**CTHT_0054140 Pre-mRNA-processing factor 39, Chaetomium thermophilum**

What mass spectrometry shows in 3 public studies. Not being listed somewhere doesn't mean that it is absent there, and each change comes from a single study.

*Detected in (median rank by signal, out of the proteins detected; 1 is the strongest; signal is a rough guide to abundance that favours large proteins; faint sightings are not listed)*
cultured cells  rank 1100 of 5000 (1 study)
mycelium  rank 1300 of 3700 (1 study)

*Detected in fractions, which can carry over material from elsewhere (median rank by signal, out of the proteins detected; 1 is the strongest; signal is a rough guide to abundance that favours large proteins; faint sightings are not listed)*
cultured cells, high-molecular-weight SEC fractions  rank 300 of 3000 (1 study)